# POU2F1 (POU domain protein), Chlorocebus sabaeus [A0A0D9REU6]

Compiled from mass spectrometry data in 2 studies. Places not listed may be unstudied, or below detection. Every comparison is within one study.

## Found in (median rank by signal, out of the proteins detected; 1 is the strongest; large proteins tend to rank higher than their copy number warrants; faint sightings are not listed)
COS-7 cells: no. 4000 of 7900 (1 study)
Vero E6 cells (Chlorocebus sabaeus with Severe acute respiratory syndrome coronavirus 2): no. 3700 of 6100 (1 study)
Vero E6 cells: no. 4100 of 6100 (1 study)